# PCI domain-containing protein 2 (Pcid2) in Mus musculus

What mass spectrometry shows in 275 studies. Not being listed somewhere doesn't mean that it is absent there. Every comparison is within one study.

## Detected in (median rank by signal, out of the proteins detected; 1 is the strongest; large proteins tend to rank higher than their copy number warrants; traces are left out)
* spinal cord neural stem cells — no. 800 of 5400 (1 study)
* primary neurons — no. 1300 of 9200 (1 study)
* NSC-34 cells — no. 1300 of 6300 (1 study)
* small cell lung cancer cells — no. 1400 of 5700 (1 study)
* spinal cord macrophages — no. 1900 of 8400 (1 study)
* N9 microglia — no. 1800 of 6300 (1 study)
* Th2 cells — no. 2000 of 7200 (2 studies, 1800 to 2300)
* lymph node T cells — no. 2000 of 7000 (1 study)
* somites — no. 2100 of 7500 (1 study)
* anterior presomitic mesoderm — no. 2100 of 7500 (1 study)
* MutuDC cells — no. 2000 of 6400 (1 study)
* posterior presomitic mesoderm — no. 2200 of 7400 (1 study)
* cardiac outflow tract — no. 2000 of 6200 (1 study)
* iKras PDAC cells — no. 1800 of 5100 (1 study)
* activated B cells — no. 2300 of 7800 (2 studies, 1700 to 2800)
* LLC cells — no. 2000 of 5500 (1 study)
* gastruloids — no. 1900 of 5000 (1 study)
* B16-F10 cells — no. 2300 of 7400 (1 study)
* head — no. 2000 of 5800 (1 study)
* CD8+ T cells — no. 2300 of 6800 (10 studies, middle half 2100 to 2700)
* Neuro-2a cells — no. 2400 of 7200 (2 studies, 1900 to 2900)
* Pfa1 cells — no. 1800 of 4100 (1 study)
* cortical astrocytes — no. 2300 of 6500 (1 study)
* embryo head — no. 2500 of 7400 (1 study)
* MIN6 cells — no. 2700 of 8300 (1 study)
* embryo — no. 2200 of 5700 (1 study)
* retinal progenitor cells — no. 2000 of 4700 (1 study)
* B cells — no. 2500 of 6800 (2 studies, 2200 to 2700)
* spleen B cells — no. 2300 of 5900 (2 studies, 2300 to 2400)
* embryonic stem cells — no. 2200 of 5300 (19 studies, middle half 2000 to 2900)
* T-cell blasts — no. 2000 of 4100 (1 study)
* MH22a cells — no. 2400 of 6300 (1 study)
* hepatoma cells — no. 2900 of 8600 (1 study)
* colon epithelial cells — no. 2600 of 6800 (3 studies, 2500 to 4600)
* hematopoietic progenitor cells — no. 2600 of 6600 (1 study)
* B16 cells — no. 2400 of 5600 (1 study)
* naive CD4+ T cells — no. 2000 of 3800 (3 studies, 1800 to 2400)
* neocortex — no. 2300 of 5100 (1 study)
* podocytes — no. 2800 of 7400 (1 study)
* C2C12 cells — no. 2600 of 6100 (2 studies, 2500 to 2600)
* lung neutrophils — no. 2200 of 4200 (1 study)
* γδT17 cells — no. 2700 of 6100 (1 study)
* neural progenitor cells — no. 2300 of 4600 (2 studies, 1600 to 3100)
* forebrain excitatory neurons — no. 2400 of 4700 (1 study)
* cytotoxic T cells — no. 2800 of 6600 (5 studies, 2600 to 3200)
* marginal zone B cells — no. 2500 of 4900 (1 study)
* splenic marginal zone B cells — no. 2500 of 4900 (1 study)
* NIH-3T3 cells — no. 2900 of 6800 (3 studies, 2500 to 4400)
* T cells — no. 2800 of 6100 (3 studies, 1600 to 2900)
* glomeruli — no. 3500 of 9700 (1 study)
* CD4+ T cells — no. 3000 of 7100 (7 studies, 2600 to 3200)
* mIMCD-3 cells — no. 2500 of 5100 (2 studies, 2100 to 2900)
* pancreatic islets — no. 3300 of 8500 (2 studies, 2900 to 3800)
* morula — no. 2400 of 4300 (2 studies, 2100 to 2600)
* naive CD8+ T cells — no. 2500 of 4700 (2 studies)
* RAW264.7 cells (Mus musculus with Streptococcus suis) — no. 1900 of 2800 (1 study)
* embryonic fibroblasts — no. 2900 of 6500 (16 studies, middle half 2500 to 3400)
* activated CD4+ T cells — no. 2500 of 4600 (2 studies, 2300 to 2700)
* embryonic cerebral cortex — no. 2900 of 6200 (2 studies, 2500 to 3200)
* GT1-7 cells — no. 2400 of 4200 (1 study)
* round spermatids — no. 2900 of 6100 (2 studies, 2700 to 3000)
* J774A.1 cells — no. 2800 of 5900 (1 study)
* blood progenitor cells — no. 3400 of 8300 (1 study)
* IMG microglial cells — no. 3300 of 7700 (2 studies, 2900 to 3600)
* spinal cord stem cell cultures — no. 2600 of 4900 (1 study)
* microglia — no. 3100 of 7200 (4 studies, 1400 to 5200)
* BMA3.1A7 cells — no. 2800 of 5500 (1 study)
* spermatogonia — no. 2900 of 5900 (2 studies, 2600 to 3200)
* bone marrow neutrophils — no. 2400 of 4200 (1 study)
* immortalized bone marrow-derived macrophages — no. 2700 of 5100 (3 studies, 1800 to 2800)
* spermatocytes — no. 3100 of 7000 (1 study)
* pluripotent stem cells — no. 3200 of 7000 (1 study)
* neural retina — no. 3000 of 6200 (2 studies, 2900 to 3200)
* bone marrow pro/pre-B cells — no. 2500 of 4200 (1 study)
* neuroblastoma tumor — no. 3500 of 8200 (2 studies, 3200 to 3800)
* AML12 cells — no. 2900 of 5800 (2 studies, 2600 to 3300)
* Ba/F3 cells — no. 2800 of 5300 (2 studies, 2400 to 3300)
* spleen — no. 3500 of 8100 (7 studies, 3000 to 5900)
* testis — no. 3300 of 7200 (5 studies, 2200 to 4200)
* fetal liver HSPCs — no. 2200 of 3300 (1 study)
* CLU177 cells — no. 2500 of 4100 (1 study)
* splenic red pulp macrophages — no. 3200 of 6400 (1 study)
* inhibitory forebrain neurons — no. 2400 of 3800 (1 study)
* midbrain — no. 2900 of 5100 (1 study)
* bone marrow-derived macrophages — no. 3200 of 6200 (5 studies, 2400 to 4100)
* fibroblasts — no. 3200 of 6400 (2 studies, 2700 to 3700)
* peritoneal macrophages — no. 3300 of 6800 (1 study)
* paw skin — no. 3400 of 6900 (2 studies, 3100 to 3700)
* forebrain — no. 3600 of 7600 (1 study)
* retina — no. 3200 of 5900 (6 studies, 580 to 3800)
* preosteoclasts — no. 3100 of 5600 (1 study)
* Hepa 1-6 cells — no. 3200 of 6100 (2 studies, 2700 to 3800)
* kidney — no. 3800 of 8200 (3 studies, 2100 to 5000)
* natural killer cells — no. 2800 of 4600 (2 studies, 2700 to 2900)
* late 2-cell embryo — no. 3000 of 5200 (2 studies, 2800 to 3300)
* ML-1 cells — no. 3500 of 7000 (1 study)
* intestinal organoids — no. 3100 of 5300 (2 studies, 2600 to 3600)
* jejunum — no. 3700 of 7600 (2 studies, 3300 to 4100)
* lung adenocarcinoma cells — no. 3200 of 5500 (1 study)
* thymus — no. 3800 of 7900 (2 studies, 3100 to 4500)
* muscle stem cells — no. 3300 of 5800 (2 studies)
* E0771 cells — no. 3300 of 6000 (1 study)
* kidney medullary cells — no. 2800 of 4200 (1 study)
* cultured microglia — no. 3600 of 7000 (1 study)
* LM3 cells — no. 3300 of 5800 (1 study)
* brain — no. 3800 of 7600 (7 studies, 3600 to 5000)
* full-grown oocytes — no. 2800 of 4200 (1 study)
* thoracic aorta — no. 3800 of 7900 (1 study)
* bone marrow monocytes — no. 2800 of 4100 (1 study)
* tenocytes — no. 3400 of 6200 (1 study)
* late 1-cell embryo — no. 3100 of 5200 (2 studies, 2700 to 3600)
* subcutaneous adipose tissue — no. 4100 of 8700 (1 study)
* pancreatic cancer cells — no. 3700 of 7100 (1 study)
* MII oocytes — no. 3200 of 5200 (2 studies, 2800 to 3500)
* bone marrow — no. 3800 of 7600 (2 studies, 3700 to 3900)
* prefrontal cortex — no. 3400 of 6200 (1 study)
* nucleus pulposus — no. 2900 of 4300 (1 study)
* hepatocytes — no. 3900 of 7700 (2 studies, 2900 to 4800)
* cortical neurons — no. 3400 of 5800 (6 studies, 2900 to 4800)
* RAW264.7 cells — no. 3100 of 4900 (3 studies, 560 to 3200)
* Hoxb8 progenitor cells — no. 3100 of 4800 (1 study)
* visceral adipose tissue — no. 4200 of 8700 (1 study)
* heart — no. 3400 of 5600 (2 studies, 2300 to 4400)
* gastric epithelial cells — no. 3000 of 4400 (1 study)
* lung fibroblasts — no. 3800 of 7100 (1 study)
* peritoneal exudate cells — no. 3200 of 4700 (1 study)
* cerebral cortex — no. 3800 of 6700 (4 studies, 1800 to 4600)
* primary myoblasts — no. 3600 of 6000 (1 study)
* hippocampus — no. 3900 of 6700 (5 studies, 2700 to 4700)
* immortalized macrophages — no. 3400 of 4900 (1 study)
* colon (Mus musculus with Citrobacter rodentium) — no. 3300 of 4700 (1 study)
* liver sinusoidal endothelial cells — no. 3900 of 6500 (1 study)
* blood myeloid cells — no. 3800 of 6000 (1 study)
* MEF cells — no. 3500 of 5100 (1 study)
* BV-2 cells — no. 3900 of 6200 (3 studies, 3300 to 4300)
* mini-oocytes — no. 3900 of 6000 (1 study)
* bEnd.3 cells — no. 3800 of 5600 (1 study)
* hippocampal neurons — no. 4600 of 8000 (1 study)
* CGR8 cells — no. 4000 of 6000 (1 study)
* sciatic nerve — no. 4400 of 7100 (2 studies, 4300 to 4400)
* colon — no. 5100 of 9400 (2 studies, 4600 to 5500)
* brown adipose tissue — no. 4700 of 7900 (1 study)
* liver — no. 4500 of 7200 (11 studies, middle half 3700 to 4900)
* thalamus — no. 5000 of 8800 (1 study)
* striatum — no. 4700 of 7800 (3 studies, 2900 to 5000)
* lung — no. 4800 of 8200 (6 studies, 2400 to 5200)
* stomach — no. 4700 of 7700 (3 studies, 4000 to 4800)
* ovary — no. 4500 of 6900 (2 studies, 3600 to 5300)
* dorsal root ganglion — no. 5100 of 8800 (2 studies, 4700 to 5400)
* cerebellum — no. 4400 of 6500 (2 studies, 4100 to 4700)
* brain endothelial cells — no. 4700 of 7200 (1 study)
* large intestine — no. 4900 of 7300 (1 study)
* intestinal epithelial cells — no. 5000 of 7300 (1 study)

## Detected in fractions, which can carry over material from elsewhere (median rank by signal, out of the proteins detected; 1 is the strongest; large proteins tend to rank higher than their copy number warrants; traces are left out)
* brain endothelial cells, extracellular vesicles — no. 450 of 4900 (1 study)
* C2C12 cells, nucleus — no. 770 of 5800 (1 study)
* induced regulatory T cells, cell surface — no. 530 of 2400 (1 study)
* brain, pericentric heterochromatin — no. 750 of 2800 (1 study)
* embryonic stem cells, chromatin — no. 1000 of 4200 (3 studies, 610 to 1100)
* embryonic stem cells, nuclear extract — no. 1100 of 3800 (1 study)
* embryonic stem cells, nucleus — no. 1500 of 6700 (1 study)
* pluripotent stem cells, chromatin — no. 1400 of 5600 (1 study)
* mesothelial cells, membranes — no. 1800 of 6000 (1 study)
* bone marrow, cytoplasm — no. 2000 of 7300 (1 study)
* brain microvessels, microvascular fragments — no. 2600 of 9100 (1 study)

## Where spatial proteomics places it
* nucleus, non-chromatin — E14TG2a cells

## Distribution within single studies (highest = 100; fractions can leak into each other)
* microglia 100, BV-2 cells 40, cultured microglia 27
* paw skin 100, dorsal root ganglion 51, dorsal spinal cord 37, sciatic nerve 29
* fractions of 4T1 cells: small extracellular vesicles 100, large extracellular vesicles 76, blebbisomes 47, 2800 g pellet 43

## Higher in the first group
* valinomycin with oleic acid vs valinomycin alone [mouse NIH-3T3 fibroblasts]: quantified only in Valinomycin + oleic acid (n=3)
* cerulein-induced acute pancreatitis vs sham [pancreas of mice]: 1.5× (n=6)

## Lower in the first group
* transfected Kdo2-lipid A (1 ng/mL, 24 h) vs untreated [immortalized bone-marrow-derived macrophages from mice]: 2.9× (n=3)
* Pam3CSK4 priming then transfected Kdo2-lipid A vs untreated [immortalized bone-marrow-derived macrophages from mice]: 3.1× (n=3)
* differentiated enterocyte-like state (Wnt inhibition with IWP-2) vs crypt-like state (Wnt stimulation with CHIR99021) [mini-gut organoids grown from mouse Lgr5+ intestinal stem cells in Matrigel]: 1.5× (n=3)
* 4 weeks vs 1 week of age [kidney of C57BL/6J mice]: 1.7× (n=10)
* 4F mini-oocytes (day 21) vs in vivo fully grown oocytes [oocyte-like cells (mini-oocytes) induced in culture from mouse embryonic stem cells vs fully grown oocytes collected from ovaries of mice]: 1.6× (n=3)
* cycloheximide vs control [mouse NIH/3T3 fibroblasts]: 1.7× (n=4)
* voluntary wheel running vs sedentary, female mice at ZT16 [quadriceps muscle of young mice]: 1.6× (n=3)
* cold (5 °C) vs thermoneutral (30 °C), 3 weeks [subcutaneous white adipose tissue of male C57BL/6J mice]: 1.6× (n=5)

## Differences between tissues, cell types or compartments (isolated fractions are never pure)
* liver vs brain [Mus musculus]: 1.3× lower (n=2)
* nucleus vs whole cell input [mouse neural stem cells]: 1.8× higher (n=4)
* nucleus vs cytosol [mouse neural stem cells]: 1.8× higher (n=4)
* pDC vs cDC2 [Mus musculus]: 1.5× lower (n=4)
* TIS vs parental cell lysate [Mus musculus T-cell blasts]: 5.3× lower (n=3)
* exosomes vs parental cell lysate [Mus musculus T-cell blasts]: 100× lower (n=3)
* TIS vs parental cell lysate [Mus musculus T-cell blasts]: 3× lower (n=3)
* exosomes vs parental cell lysate [Mus musculus T-cell blasts]: 7.1× lower (n=3)